== fba1, Fructose-bisphosphate aldolase in Schizosaccharomyces pombe ==

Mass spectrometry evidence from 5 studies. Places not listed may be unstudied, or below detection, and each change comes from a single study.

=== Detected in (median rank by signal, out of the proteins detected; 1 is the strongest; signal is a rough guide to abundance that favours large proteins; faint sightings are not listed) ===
cultured cells	no. 12 of 1800 (4 studies, 8 to 20)

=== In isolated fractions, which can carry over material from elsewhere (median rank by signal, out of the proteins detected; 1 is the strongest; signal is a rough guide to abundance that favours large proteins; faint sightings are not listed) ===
cultured cells, culture medium	no. 60 of 2800 (1 study)

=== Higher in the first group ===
phosphate starvation for 12 h vs phosphate-replete medium — culture medium of Schizosaccharomyces pombe cells grown in defined synthetic medium for 12 h — 4.1-fold (n=3)